## SAOUHSC_01800 (Two-component response regulator, putative), Staphylococcus aureus

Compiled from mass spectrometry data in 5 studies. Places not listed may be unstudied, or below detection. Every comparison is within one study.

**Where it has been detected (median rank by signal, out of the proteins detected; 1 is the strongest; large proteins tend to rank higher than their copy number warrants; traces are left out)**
cultured cells — rank 860 of 1600 (4 studies, 630 to 960)

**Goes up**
Staphylococcus aureus NCTC 8325 cultures in stationary growth phase | 3.13 µM I16 vs DMSO, stationary phase | 1.6x (n=3)

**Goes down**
Staphylococcus aureus USA300 JE2 strains grown in Mueller-Hinton broth | monensin-resistant mutant 2 vs susceptible parent strain | 2x (n=2)
Staphylococcus aureus USA300 JE2 strains grown in Mueller-Hinton broth | monensin-resistant mutant 3 vs susceptible parent strain | 1.4x (n=2)
Staphylococcus aureus USA300 JE2 strains grown in Mueller-Hinton broth | monensin-resistant mutant 4 vs susceptible parent strain | 1.9x (n=2)

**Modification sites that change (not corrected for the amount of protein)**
S13 phosphorylation (Q2FXN6): Staphylococcus aureus NCTC 8325 cells | acidic pH 5.5 vs pH 7.4, wild type | 1.7x lower (n=4)